== FHA domain-containing protein (CELE_Y44E3A.6), Caenorhabditis elegans [Q8ITV6] ==

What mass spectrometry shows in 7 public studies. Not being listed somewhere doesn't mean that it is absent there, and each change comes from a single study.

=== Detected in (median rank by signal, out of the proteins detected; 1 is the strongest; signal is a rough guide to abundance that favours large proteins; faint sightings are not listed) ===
- dauer larva | rank 1300 of 3100 (1 study)
- larva | rank 1500 of 3300 (1 study)
- young adult | rank 2100 of 5400 (1 study)
- whole organism | rank 2100 of 4100 (2 studies, 2000 to 2200)
- whole body | rank 2400 of 5100 (3 studies, 950 to 3000)

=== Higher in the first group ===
- whole adult C. elegans worms | day 15 vs day 1 of adulthood, wild type | 1.6× (n=4)